## LOC100526922 (18 kDa Sin3-associated polypeptide) in Glycine max

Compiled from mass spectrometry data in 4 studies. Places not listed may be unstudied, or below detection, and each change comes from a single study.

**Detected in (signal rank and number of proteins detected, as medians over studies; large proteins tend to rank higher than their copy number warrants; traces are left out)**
• seed  no. 1600 of 3500 (1 study)
• radicle  no. 1800 of 3100 (1 study)
• alternative protein food  no. 2300 of 4300 (1 study)
• leaf  no. 4000 of 7200 (1 study)